== Phenylalanocholic acid ==

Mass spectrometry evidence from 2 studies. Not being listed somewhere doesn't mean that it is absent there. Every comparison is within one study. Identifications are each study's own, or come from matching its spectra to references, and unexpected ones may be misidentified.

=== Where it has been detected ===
  feces (Mus musculus) [1 study]
  small intestine lumen (microbial community with Homo sapiens) [1 study]
  stool (microbial community with Homo sapiens) [1 study]

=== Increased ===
  specific-pathogen-free microbiota vs germ-free — feces of adult C57BL/6 mice — 11× (n=6)